Title: Rattus norvegicus TBC1 domain family, member 5 (Tbc1d5)

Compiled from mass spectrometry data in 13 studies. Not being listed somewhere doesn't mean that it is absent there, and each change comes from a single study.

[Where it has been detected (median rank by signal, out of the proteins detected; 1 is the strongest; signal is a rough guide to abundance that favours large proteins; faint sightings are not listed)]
* spermatocytes [rank 1400 of 4300 (1 study)]
* spermatids [rank 1600 of 4200 (1 study)]
* spinal cord [rank 3300 of 7100 (1 study)]
* Sertoli cells [rank 2800 of 4400 (1 study)]
* left ventricle [rank 3300 of 5400 (1 study)]
* hippocampus [rank 4100 of 8000 (3 studies, 3800 to 5200)]
* right ventricle [rank 3400 of 5300 (1 study)]
* heart [rank 3800 of 6500 (2 studies, 3700 to 4000)]
* left atrium [rank 3600 of 5600 (1 study)]
* right atrium [rank 3700 of 5700 (1 study)]
* cardiomyocytes [rank 3600 of 5500 (1 study)]
* NR8383 cells [rank 4000 of 6000 (1 study)]
* neurointermediate lobe of pituitary [rank 4600 of 7800 (1 study)]
* bone marrow mesenchymal stromal cells [rank 4700 of 7300 (1 study)]

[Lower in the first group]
* cryoapplication spinal cord injury site vs intact (15 h) [spinal cord of adult Sprague-Dawley rats]: 1.5-fold (n=2)

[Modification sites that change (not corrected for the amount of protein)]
* S582 phosphorylation (A0A0G2K712): DNP vs untreated [differentiated rat L6 myotubes]: 1.9-fold higher (n=4)